**Plod3 (Multifunctional procollagen lysine hydroxylase and glycosyltransferase LH3), Mus musculus [Q9R0E1] (entries 1 to 171 of 342)**

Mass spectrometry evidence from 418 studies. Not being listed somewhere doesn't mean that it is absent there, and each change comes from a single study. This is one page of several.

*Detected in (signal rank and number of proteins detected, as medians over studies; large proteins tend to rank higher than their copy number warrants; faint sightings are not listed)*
lymph node fibroblastic reticular cells  no. 120 of 2800 (1 study)
pericytes  no. 190 of 5000 (1 study)
NSC-34 cells  no. 350 of 6300 (1 study)
pulmonary artery smooth muscle cells  no. 210 of 2200 (1 study)
hepatoma cells  no. 620 of 8600 (1 study)
Neuro-2a cells  no. 490 of 5200 (4 studies, 370 to 630)
GT1-7 cells  no. 440 of 3700 (1 study)
E0771 cells  no. 570 of 6000 (1 study)
lung fibroblasts  no. 620 of 7100 (1 study)
calvarial osteoblasts  no. 540 of 4800 (1 study)
cardiac endothelial cells  no. 370 of 2100 (1 study)
forepaw  no. 470 of 3500 (1 study)
fibroblasts  no. 650 of 6400 (2 studies, 200 to 1100)
embryonic fibroblasts  no. 600 of 4800 (26 studies, middle half 490 to 1200)
tenocytes  no. 730 of 6200 (1 study)
MEF cells  no. 690 of 5100 (1 study)
bEnd.3 cells  no. 700 of 5300 (2 studies, 500 to 900)
Y1 cells  no. 580 of 3400 (1 study)
cortical astrocytes  no. 820 of 6500 (1 study)
MH22a cells  no. 810 of 6300 (1 study)
NIH-3T3 cells  no. 670 of 4300 (9 studies, middle half 640 to 760)
KP-1 cells  no. 650 of 3600 (1 study)
mIMCD-3 cells  no. 770 of 5100 (2 studies, 660 to 880)
NCU10K cells  no. 670 of 3600 (1 study)
hepatocellular carcinoma tumor  no. 370 of 1100 (1 study)
3T3-L1 adipocytes  no. 620 of 3000 (1 study)
primary myoblasts  no. 820 of 5000 (2 studies, 810 to 820)
CLU177 cells  no. 780 of 4100 (1 study)
lung adenocarcinoma cells  no. 920 of 5500 (1 study)
liver-recruited macrophages  no. 850 of 4600 (1 study)
kidney medullary cells  no. 820 of 4200 (1 study)
alveolar macrophages  no. 820 of 4000 (1 study)
Pfa1 embryonic fibroblasts  no. 580 of 1900 (1 study)
blood progenitor cells  no. 1200 of 8300 (1 study)
RAW264.7 cells  no. 950 of 5100 (4 studies, 900 to 1300)
TtT/GF cells  no. 590 of 2000 (1 study)
LM3 cells  no. 1000 of 5800 (1 study)
reprogrammed hepatocytes  no. 840 of 3800 (1 study)
granulosa cells  no. 770 of 3200 (1 study)
Hoxb8 progenitor cells  no. 940 of 4800 (1 study)
N9 microglia  no. 1100 of 6300 (1 study)
liver endothelial cells  no. 920 of 4100 (1 study)
CT26 cells  no. 660 of 2100 (1 study)
cultured microglia  no. 1200 of 7000 (1 study)
small cell lung cancer cells  no. 1100 of 5700 (1 study)
MPC3 cells  no. 770 of 2500 (1 study)
C2C12 cells  no. 1200 of 6100 (2 studies, 1100 to 1300)
gonadal white adipocytes  no. 1400 of 7600 (1 study)
Hoxb8-derived neutrophils  no. 990 of 3900 (1 study)
skin fibroblasts  no. 1200 of 5400 (1 study)
cardiac outflow tract  no. 1300 of 6200 (1 study)
ML-1 cells  no. 1400 of 7000 (1 study)
AML cells  no. 1300 of 5600 (1 study)
spinal cord stem cell cultures  no. 1500 of 7700 (1 study)
BV-2 cells  no. 1400 of 6000 (5 studies, 1200 to 2300)
bone marrow inflammatory monocytes  no. 1400 of 6700 (1 study)
RAW264.7 cells (Mus musculus with Streptococcus suis)  no. 960 of 2800 (1 study)
peritoneal macrophages  no. 1500 of 6800 (1 study)
Pfa1 cells  no. 1200 of 4100 (1 study)
glomeruli  no. 1800 of 9700 (1 study)
KPK cells  no. 1100 of 3700 (1 study)
back skin  no. 1100 of 3600 (1 study)
J774A.1 cells  no. 1400 of 5900 (1 study)
bone marrow-derived dendritic cells (Mus musculus with Murine coronavirus)  no. 950 of 2600 (1 study)
bone marrow-derived macrophages  no. 1400 of 5600 (10 studies, middle half 1200 to 1800)
podocytes  no. 1400 of 5500 (2 studies, 540 to 2300)
MutuDC cells  no. 1600 of 6400 (1 study)
fetal liver HSPCs  no. 1200 of 3800 (1 study)
pancreatic cancer cells  no. 1600 of 7100 (1 study)
thoracic aorta  no. 1700 of 7900 (1 study)
LLC cells  no. 1500 of 5500 (1 study)
cerebrospinal fluid  no. 870 of 1900 (4 studies, 740 to 1000)
spinal cord macrophages  no. 1800 of 8400 (1 study)
pancreatic epithelial cells  no. 1500 of 5400 (1 study)
gonadal adipose tissue  no. 1600 of 6400 (1 study)
lung tumor-derived cells  no. 880 of 1800 (1 study)
MIN6 cells  no. 1900 of 8300 (1 study)
hematopoietic progenitor cells  no. 1700 of 6600 (1 study)
Hoxb8-FL cells  no. 1100 of 2600 (1 study)
spinal cord neural stem cells  no. 1600 of 5400 (1 study)
visceral adipose tissue  no. 1800 of 6300 (2 studies, 1700 to 1800)
osteoclasts  no. 1300 of 3400 (1 study)
C2C12 myotubes  no. 1400 of 3700 (4 studies, 880 to 1900)
subcutaneous adipose tissue  no. 1800 of 6200 (2 studies, 1700 to 1800)
aorta  no. 1500 of 4400 (3 studies, 1200 to 1800)
iKras PDAC cells  no. 1600 of 5100 (1 study)
pluripotent stem cells  no. 2000 of 7000 (1 study)
somites  no. 2100 of 7500 (1 study)
skin  no. 1800 of 5500 (2 studies, 950 to 2600)
lung tumor  no. 1700 of 5000 (2 studies, 1300 to 2100)
peritoneal exudate cells  no. 1700 of 4700 (1 study)
subcutaneous white adipose tissue  no. 1900 of 6100 (3 studies, 1600 to 2100)
kidney glomerulus  no. 2300 of 8800 (1 study)
epididymal white adipose tissue  no. 1700 of 4800 (5 studies, 650 to 2200)
retinal progenitor cells  no. 1700 of 4700 (1 study)
Ba/F3 cells  no. 1800 of 5300 (2 studies, 1500 to 2100)
bone marrow monocytes  no. 1600 of 4100 (1 study)
anterior presomitic mesoderm  no. 2200 of 7500 (1 study)
cecal submucosal edema  no. 1100 of 2100 (1 study)
lung  no. 2000 of 6300 (15 studies, middle half 1800 to 2300)
posterior presomitic mesoderm  no. 2200 of 7400 (1 study)
superior mesenteric artery  no. 1300 of 2400 (1 study)
immortalized bone marrow-derived macrophages  no. 1900 of 5100 (3 studies, 1400 to 2100)
sciatic nerve  no. 2200 of 6700 (4 studies, 1600 to 4200)
tendon  no. 1600 of 3600 (1 study)
microglia  no. 2100 of 6000 (9 studies, middle half 1800 to 2300)
heart left ventricle  no. 1900 of 5000 (3 studies, 1900 to 3100)
small intestine  no. 2300 of 6900 (1 study)
bone marrow-derived dendritic cells  no. 1500 of 2900 (2 studies, 980 to 1900)
Hepa 1-6 cells  no. 2100 of 6100 (2 studies, 1400 to 2900)
type II pneumocytes  no. 1100 of 1600 (1 study)
Hoxb8-derived macrophages  no. 2000 of 5100 (2 studies, 1700 to 2300)
cerebral microvessels  no. 1300 of 2300 (1 study)
bone marrow neutrophils  no. 1800 of 4100 (2 studies, 1500 to 2100)
IMG microglial cells  no. 2500 of 7700 (2 studies, 2200 to 2800)
neuroblastoma tumor  no. 2600 of 8200 (2 studies, 2200 to 2900)
spermatocytes  no. 2400 of 7000 (1 study)
head  no. 2200 of 5800 (1 study)
ovary  no. 2400 of 6900 (2 studies, 2400 to 2500)
pancreatic ductal adenocarcinoma xenograft (Homo sapiens with Mus musculus)  no. 1600 of 2800 (1 study)
embryo head  no. 2500 of 7400 (1 study)
hepatocytes  no. 2500 of 7100 (2 studies, 2200 to 2700)
neural stem cells  no. 2400 of 6500 (2 studies, 910 to 3900)
lens  no. 1700 of 3100 (2 studies, 1400 to 1900)
muscle satellite cells  no. 1600 of 2700 (1 study)
dorsal root ganglion  no. 2700 of 7900 (3 studies, 2400 to 3200)
liver sinusoidal endothelial cells  no. 2500 of 6500 (1 study)
forearm bone  no. 2500 of 6400 (1 study)
femur  no. 2400 of 6200 (1 study)
glomerulus  no. 2200 of 5100 (4 studies, 1700 to 3600)
B16-F10 cells  no. 2700 of 7400 (1 study)
pancreatic islets  no. 2900 of 8400 (3 studies, 2200 to 3700)
immortalized macrophages  no. 1800 of 3400 (2 studies, 1300 to 2300)
embryo  no. 2400 of 5700 (1 study)
lung neutrophils  no. 1900 of 3800 (1 study)
nucleus pulposus  no. 2100 of 4300 (1 study)
macrophages  no. 2300 of 5500 (2 studies, 1800 to 2800)
pancreatic cancer organoids  no. 2400 of 5100 (1 study)
primary neurons  no. 3200 of 9200 (1 study)
BMA3.1A7 cells  no. 2500 of 5500 (1 study)
preosteoclasts  no. 2500 of 5600 (1 study)
pelvis  no. 2700 of 6100 (1 study)
adipose tissue  no. 2800 of 6500 (1 study)
muscle stem cells  no. 2700 of 5900 (2 studies, 2300 to 3000)
cardiomyocytes  no. 2700 of 5800 (2 studies, 2100 to 3300)
diaphragm  no. 2800 of 6100 (1 study)
AML12 cells  no. 2300 of 4100 (3 studies, 1900 to 2300)
colon  no. 3200 of 8200 (4 studies, 1900 to 4300)
skeletal muscle  no. 2900 of 6500 (3 studies, 2500 to 3500)
cytotoxic T cells  no. 3000 of 6800 (3 studies, 2800 to 4000)
embryonic stem cells  no. 2600 of 4900 (22 studies, middle half 1700 to 3000)
forebrain  no. 3200 of 7600 (1 study)
lineage-negative bone marrow cells  no. 2300 of 4000 (1 study)
kidney  no. 2900 of 6300 (10 studies, middle half 2200 to 4000)
leukemia stem cells  no. 2900 of 6100 (2 studies, 1700 to 4100)
large intestine  no. 3200 of 7300 (1 study)
stomach  no. 3300 of 7700 (3 studies, 2600 to 4100)
astrocytes  no. 3100 of 6800 (2 studies, 2100 to 4200)
cortical cultures  no. 2500 of 4200 (1 study)
blastocyst  no. 2800 of 5200 (2 studies, 2500 to 3000)
bone marrow  no. 3400 of 7600 (2 studies, 2400 to 4300)
glomerular endothelial cells  no. 2400 of 4000 (1 study)
heart  no. 2700 of 4700 (10 studies, middle half 2500 to 3100)
splenic red pulp macrophages  no. 3100 of 6400 (1 study)
brain endothelial cells  no. 2900 of 5500 (3 studies, 520 to 3700)
quadriceps muscle  no. 2500 of 4000 (1 study)
synovial fluid cells  no. 2200 of 3100 (1 study)
neocortex  no. 2800 of 5100 (1 study)
brown adipose tissue  no. 2900 of 5300 (6 studies, 1300 to 3700)
mesangial cells  no. 2300 of 3500 (1 study)
Th2 cells  no. 3400 of 7200 (2 studies, 3000 to 3800)